Mus musculus Gmppb (Mannose-1-phosphate guanylyltransferase catalytic subunit beta) (entries 1 to 172 of 344)

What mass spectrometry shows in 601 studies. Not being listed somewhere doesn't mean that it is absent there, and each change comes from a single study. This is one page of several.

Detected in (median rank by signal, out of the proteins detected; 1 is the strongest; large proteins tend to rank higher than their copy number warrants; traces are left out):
Paneth cells | rank 300 of 4600 (1 study)
Paneth cells (Mus musculus with Salmonella enterica) | rank 300 of 4600 (1 study)
pancreas | rank 330 of 2700 (5 studies, 280 to 490)
pancreatic islets | rank 470 of 5500 (7 studies, 160 to 680)
large intestine | rank 600 of 7300 (1 study)
submandibular gland | rank 440 of 3900 (1 study)
sublingual gland | rank 470 of 3900 (1 study)
cultured microglia | rank 650 of 7000 (1 study)
proximal colon | rank 710 of 5900 (1 study)
jejunum | rank 700 of 5400 (3 studies, 680 to 910)
lacrimal gland | rank 360 of 1500 (1 study)
distal colon | rank 780 of 6000 (1 study)
nucleus pulposus | rank 660 of 4300 (1 study)
prostate | rank 580 of 3100 (2 studies, 530 to 630)
γδT17 cells | rank 830 of 6100 (1 study)
ileum | rank 830 of 6100 (1 study)
thoracic aorta | rank 1100 of 7900 (1 study)
small intestine | rank 940 of 6000 (2 studies, 880 to 1000)
stomach | rank 1100 of 7700 (3 studies, 920 to 1600)
pericytes | rank 870 of 5000 (1 study)
saliva | rank 650 of 2700 (1 study)
spinal cord macrophages | rank 1100 of 8400 (1 study)
tendon | rank 800 of 3600 (1 study)
colon (Mus musculus with Citrobacter rodentium) | rank 950 of 4700 (1 study)
tear fluid | rank 500 of 1300 (2 studies, 260 to 750)
colon | rank 810 of 3300 (12 studies, middle half 740 to 1000)
tenocytes | rank 1100 of 6200 (1 study)
intestine | rank 1100 of 6000 (4 studies, 880 to 1800)
mast cells | rank 1200 of 6600 (1 study)
nucleus accumbens | rank 1100 of 5400 (1 study)
muscle-tendon junction | rank 860 of 3400 (1 study)
gonadal adipose tissue | rank 1200 of 6400 (1 study)
peritoneal macrophages | rank 1300 of 6800 (1 study)
intestinal epithelial cells | rank 1300 of 7300 (1 study)
natural killer cells | rank 1100 of 4600 (2 studies, 990 to 1100)
colon secretory progenitor cells | rank 540 of 1100 (1 study)
preosteoclasts | rank 1200 of 5600 (1 study)
subcutaneous white adipose tissue | rank 1300 of 6100 (3 studies, 1000 to 2200)
midbrain | rank 1200 of 5100 (1 study)
immortalized macrophages | rank 1200 of 4900 (1 study)
blastocyst | rank 1100 of 4400 (3 studies, 660 to 2300)
IMG microglial cells | rank 1500 of 7700 (2 studies, 1400 to 1600)
pancreatic cancer organoids | rank 1200 of 5100 (1 study)
peripheral nerve | rank 930 of 2900 (1 study)
pancreatic epithelial cells | rank 1300 of 5400 (1 study)
small intestine epithelium | rank 1100 of 4200 (2 studies, 1100 to 1200)
thymus | rank 1500 of 7800 (3 studies, 1500 to 2200)
activated B cells | rank 1500 of 7800 (2 studies, 1100 to 2000)
intestinal organoids | rank 1200 of 4600 (3 studies, 1100 to 1500)
spleen | rank 1500 of 6300 (12 studies, middle half 1300 to 1700)
BV-2 cells | rank 1400 of 6100 (4 studies, 490 to 2300)
BMA3.1A7 cells | rank 1400 of 5500 (1 study)
naive CD4+ T cells | rank 1200 of 3800 (3 studies, 860 to 1700)
RAW264.7 cells | rank 1400 of 5300 (3 studies, 1200 to 1800)
glomeruli | rank 1900 of 9700 (1 study)
synovial fluid | rank 870 of 2000 (1 study)
spleen T cells | rank 1100 of 3300 (1 study)
gonadal white adipocytes | rank 1800 of 7600 (1 study)
liver | rank 1400 of 5000 (82 studies, middle half 1300 to 1700)
calvarial osteoblasts | rank 1400 of 4800 (1 study)
lineage-negative bone marrow cells | rank 1300 of 4000 (1 study)
cecum | rank 1300 of 4200 (1 study)
morula | rank 1300 of 4300 (2 studies, 1100 to 1600)
sciatic nerve | rank 1500 of 5500 (6 studies, 1000 to 2300)
bone marrow | rank 1600 of 6200 (3 studies, 1100 to 2300)
CD8+ T cells | rank 1700 of 6500 (15 studies, middle half 1500 to 2000)
hippocampal neurons | rank 1800 of 7300 (2 studies, 1600 to 2000)
skin | rank 1600 of 5500 (2 studies, 1200 to 2000)
cancer-associated fibroblasts | rank 1600 of 5500 (1 study)
alveolar macrophages | rank 1300 of 4000 (1 study)
neuroblastoma tumor | rank 1900 of 8200 (2 studies, 1100 to 2800)
MIN6 cells | rank 1600 of 5600 (2 studies, 790 to 2400)
microglia | rank 1600 of 6000 (9 studies, middle half 1500 to 1800)
lung | rank 1600 of 5700 (18 studies, middle half 1100 to 1900)
right atrium | rank 1600 of 5500 (2 studies, 1500 to 1700)
pancreatic ductal adenocarcinoma xenograft (Homo sapiens with Mus musculus) | rank 1100 of 2800 (1 study)
kidney glomerulus | rank 2000 of 8800 (1 study)
immortalized bone marrow-derived macrophages | rank 1500 of 5100 (3 studies, 1100 to 1800)
cardiac outflow tract | rank 1700 of 6200 (1 study)
bone marrow-derived macrophages | rank 1500 of 5100 (11 studies, middle half 1300 to 1800)
leukemia stem cells | rank 1700 of 6100 (2 studies, 1200 to 2200)
glomerulus | rank 1700 of 6100 (3 studies, 1200 to 5000)
cytotoxic T cells | rank 1800 of 6600 (5 studies, 1200 to 1900)
paw skin | rank 1800 of 6900 (2 studies, 1600 to 2000)
spleen B cells | rank 1700 of 5900 (2 studies, 1300 to 2000)
aortic root | rank 1100 of 2400 (1 study)
iKras PDAC cells | rank 1600 of 5100 (1 study)
blood plasma | rank 1100 of 2400 (1 study)
embryonic fibroblasts | rank 1800 of 6400 (21 studies, middle half 1500 to 2000)
aorta | rank 1500 of 4400 (3 studies, 1200 to 1500)
visceral adipose tissue | rank 1800 of 6300 (2 studies, 1700 to 1800)
blood progenitor cells | rank 2100 of 8300 (1 study)
brainstem | rank 1600 of 5000 (2 studies, 1300 to 1900)
alveolar type 2 cells | rank 1400 of 3700 (1 study)
oocytes | rank 1400 of 3700 (3 studies, 1300 to 1900)
CGR8 cells | rank 1800 of 6000 (1 study)
AML cells | rank 1700 of 5600 (1 study)
colon absorptive progenitor cells | rank 940 of 1600 (1 study)
left atrium | rank 1700 of 5300 (2 studies, 1600 to 1800)
pluripotent stem cells | rank 2000 of 7000 (1 study)
forepaw | rank 1400 of 3500 (1 study)
subcutaneous adipose tissue | rank 1900 of 6200 (2 studies, 1600 to 2100)
lung fibroblasts | rank 2000 of 7100 (1 study)
colonic mucus | rank 930 of 1500 (1 study)
colon enterocytes | rank 920 of 1500 (1 study)
lung neutrophils | rank 1500 of 4000 (2 studies, 1200 to 1800)
bone marrow neutrophils | rank 1500 of 4000 (3 studies, 1200 to 2100)
induced regulatory T cells | rank 1500 of 3800 (1 study)
E0771 cells | rank 1900 of 6000 (1 study)
dentate gyrus | rank 1500 of 3800 (2 studies, 1100 to 1900)
late 1-cell embryo | rank 1800 of 5200 (2 studies, 1500 to 2100)
3T3-L1 adipocytes | rank 1300 of 3000 (1 study)
naive CD8+ T cells | rank 1700 of 4700 (2 studies, 1500 to 1800)
bone marrow-derived macrophages (Mus musculus with Mycobacterium avium) | rank 1100 of 2100 (1 study)
late 2-cell embryo | rank 1800 of 5200 (2 studies, 1400 to 2200)
C2C12 cells | rank 1900 of 6100 (2 studies, 1900 to 2000)
MII oocytes | rank 1800 of 5200 (2 studies, 1600 to 2000)
superior mesenteric artery | rank 1200 of 2400 (1 study)
Th17 cells | rank 1700 of 4600 (2 studies, 930 to 2500)
sperm | rank 1700 of 4600 (2 studies, 1600 to 1800)
cerebrospinal fluid | rank 1300 of 2800 (1 study)
C2C12 myotubes | rank 1600 of 3800 (3 studies, 1300 to 4700)
cardiac endothelial cells | rank 1200 of 2100 (1 study)
liver endothelial cells | rank 1700 of 4100 (1 study)
cortical cultures (Mus musculus with Human alphaherpesvirus 1) | rank 1700 of 4100 (1 study)
lens fiber cells | rank 1300 of 2300 (1 study)
CD4+ T cells | rank 2200 of 7100 (7 studies, 1200 to 3100)
adipose tissue | rank 2200 of 6500 (1 study)
cortical thymic epithelial cells | rank 1500 of 2900 (1 study)
bone marrow inflammatory monocytes | rank 2200 of 6700 (1 study)
marginal zone B cells | rank 1900 of 4900 (1 study)
splenic marginal zone B cells | rank 1900 of 4900 (1 study)
lung tumor | rank 1900 of 5000 (2 studies, 1700 to 2100)
bone marrow-derived dendritic cells | rank 1500 of 2900 (2 studies, 1200 to 1700)
primary myoblasts | rank 2100 of 6000 (1 study)
B cells | rank 2200 of 6800 (2 studies, 1100 to 3300)
AML12 cells | rank 1700 of 4100 (3 studies, 1500 to 2100)
activated splenocytes | rank 1900 of 5000 (1 study)
bone marrow monocytes | rank 1800 of 4100 (1 study)
podocytes | rank 2000 of 5500 (2 studies, 1800 to 2300)
NCU10K cells | rank 1700 of 3600 (1 study)
brain endothelial cells | rank 1900 of 4900 (4 studies, 1800 to 2200)
primary hepatocytes | rank 2000 of 4900 (2 studies, 1400 to 2500)
spermatogonia | rank 2400 of 7300 (1 study)
reticulocytes | rank 1400 of 2700 (1 study)
cortical cultures | rank 1800 of 4200 (1 study)
spermatocytes | rank 2300 of 7000 (1 study)
embryonic cerebral cortex | rank 2200 of 6200 (2 studies, 2000 to 2400)
splenic red pulp macrophages | rank 2300 of 6400 (1 study)
bEnd.3 cells | rank 2100 of 5300 (2 studies, 1600 to 2500)
somites | rank 2400 of 7500 (1 study)
brown adipose tissue | rank 2100 of 5300 (7 studies, 1400 to 2800)
skin fibroblasts | rank 2100 of 5400 (1 study)
spinal cord stem cell cultures | rank 2500 of 7700 (1 study)
astrocytes | rank 2400 of 6800 (2 studies, 1700 to 3000)
kidney | rank 2200 of 5800 (20 studies, middle half 1800 to 2500)
reprogrammed hepatocytes | rank 1800 of 3800 (1 study)
lung adenocarcinoma cells | rank 2100 of 5500 (1 study)
B16 cells | rank 2200 of 5600 (1 study)
lens | rank 1600 of 3100 (2 studies, 1400 to 1800)
cerebellum | rank 2200 of 5700 (8 studies, middle half 2100 to 2400)
small cell lung cancer cells | rank 2200 of 5700 (1 study)
rectus femoris muscle | rank 1500 of 2700 (1 study)
Hepa 1-6 cells | rank 2600 of 7800 (1 study)
cerebral cortex | rank 2200 of 5800 (10 studies, middle half 2200 to 3000)
Th2 cells | rank 2500 of 7200 (2 studies, 2100 to 2900)
Ba/F3 cells | rank 2200 of 5300 (2 studies, 1800 to 2500)
T-cell blasts | rank 1900 of 4100 (1 study)
round spermatids | rank 2300 of 6100 (2 studies, 1900 to 2700)
calvaria | rank 2000 of 4600 (1 study)
MutuDC cells | rank 2400 of 6400 (1 study)
posterior presomitic mesoderm | rank 2600 of 7400 (1 study)